Ca9 Carbonic anhydrase 9, Mus musculus

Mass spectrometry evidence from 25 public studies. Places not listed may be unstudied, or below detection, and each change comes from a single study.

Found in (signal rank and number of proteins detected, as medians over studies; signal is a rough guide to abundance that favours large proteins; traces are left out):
gastric epithelial cells — no. 1000 of 4400 (1 study)
stomach — no. 1400 of 7700 (3 studies, 1000 to 5500)
nucleus pulposus — no. 1200 of 4300 (1 study)
intestinal crypts — no. 1300 of 4100 (1 study)
jejunum — no. 1800 of 7600 (2 studies, 1100 to 2500)
intestinal organoids — no. 1500 of 4400 (2 studies, 1400 to 1600)
intestinal epithelial cells — no. 2600 of 7300 (1 study)
proximal colon — no. 2400 of 5900 (1 study)
distal colon — no. 2500 of 6000 (1 study)
colon epithelial cells — no. 2100 of 3900 (2 studies, 2000 to 2200)
colon — no. 3000 of 7500 (3 studies, 1900 to 5100)
intestine — no. 3500 of 7800 (2 studies, 3000 to 3900)
lung fibroblasts — no. 3400 of 7100 (1 study)
pancreas — no. 3900 of 7900 (1 study)
cerebellum — no. 3500 of 5500 (1 study)
large intestine — no. 4200 of 7300 (1 study)
ileum — no. 3900 of 6100 (1 study)
small intestine — no. 4200 of 6900 (1 study)
CD8+ T cells — no. 4800 of 7700 (1 study)

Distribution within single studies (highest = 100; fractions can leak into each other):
stomach 100, large intestine 21
fractions of 4T1 cells: 2800 g pellet 100, large extracellular vesicles 92, small extracellular vesicles 79, blebbisomes 41, down to motile vesicles 37

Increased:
HCC recurrence vs no recurrence [distant normal liver tissue of mice with hepatocellular carcinoma]: 3.1× (n=7)

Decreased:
treated vs untreated [distal colon of mice]: 1.7× (n=8)
Ndufs4 knockout vs non-targeting control [allograft tumors of mouse melanoma cells grown in C57BL/6 mice]: 2.6× (n=4)

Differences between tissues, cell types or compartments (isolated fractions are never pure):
MoVes vs small EVs [extracellular vesicles from mouse 4T1 breast cancer cells]: 1.9× lower (n=3)
MoVes vs large EVs [extracellular vesicles from mouse 4T1 breast cancer cells]: 2.9× lower (n=3)